## Neurospora crassa tca-11 Succinate dehydrogenase cytochrome b560 subunit

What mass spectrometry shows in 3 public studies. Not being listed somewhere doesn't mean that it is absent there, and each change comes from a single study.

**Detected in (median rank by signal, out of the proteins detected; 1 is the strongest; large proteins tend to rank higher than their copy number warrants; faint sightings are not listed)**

- cultured cells	rank 1100 of 3200 (2 studies, 950 to 1300)
- mycelium	rank 1900 of 3600 (1 study)
- conidia	rank 2400 of 3600 (1 study)